# Small molecules matched by fragment spectra in pooled tissues of Japanese honeysuckle (Lonicera japonica)

Japanese honeysuckle (Lonicera japonica) is a climbing shrub whose flower buds are a widely used traditional medicine, valued for phenolic acids, flavonoids and iridoids. Several tissues of the plant were analysed by liquid chromatography with tandem mass spectrometry to build a reference library of fragment spectra, with redundant spectra removed. The compounds listed here were named by matching those spectra to public libraries, so they are a small, confidently matched subset rather than a full inventory.

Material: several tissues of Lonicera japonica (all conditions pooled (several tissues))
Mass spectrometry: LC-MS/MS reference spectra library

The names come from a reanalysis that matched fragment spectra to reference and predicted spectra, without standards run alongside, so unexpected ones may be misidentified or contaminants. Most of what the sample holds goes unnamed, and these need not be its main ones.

5'-Methylthioadenosine; Choline; Dihydroactinidiolide; Glutamic acid; Loliolide; N6-Threonylcarbamoyladenosine; Nicotinamide riboside; Pantothenic acid; Phosphocholine; Syringaldehyde; Vicenin 2.

Primary metabolites make up much of the list, including glutamic acid, choline and phosphocholine, pantothenic acid and several nucleosides such as 5'-methylthioadenosine. The plant-specific matches include loliolide and dihydroactinidiolide, both breakdown products of carotenoids, the flavone di-C-glycoside vicenin 2, and syringaldehyde, which is related to lignin. The caffeoylquinic acids and iridoids typical of honeysuckle were not among the matches, which reflects the limits of library matching rather than their absence from the plant.